psmd6 (26S proteasome non-ATPase regulatory subunit 6) in Xenopus tropicalis

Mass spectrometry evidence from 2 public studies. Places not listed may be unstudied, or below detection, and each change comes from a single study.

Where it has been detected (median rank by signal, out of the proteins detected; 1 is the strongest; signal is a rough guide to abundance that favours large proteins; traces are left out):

- embryo: no. 240 of 1900 (1 study)
- toe tip with claw: no. 890 of 2100 (1 study)
- toe tip: no. 930 of 2300 (1 study)
- back skin: no. 940 of 2100 (1 study)